**PRDX1 (Peroxiredoxin 1), Macaca fascicularis**

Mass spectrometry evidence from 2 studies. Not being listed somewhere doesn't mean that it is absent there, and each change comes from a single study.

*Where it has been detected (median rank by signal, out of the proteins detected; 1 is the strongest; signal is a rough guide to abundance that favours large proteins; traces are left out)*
spinal cord  rank 44 of 5200 (1 study)
cerebral cortex  rank 230 of 5300 (1 study)

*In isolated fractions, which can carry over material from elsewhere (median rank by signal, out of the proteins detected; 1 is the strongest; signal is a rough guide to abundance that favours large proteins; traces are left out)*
cerebral cortex, synaptosomes  rank 510 of 7900 (1 study)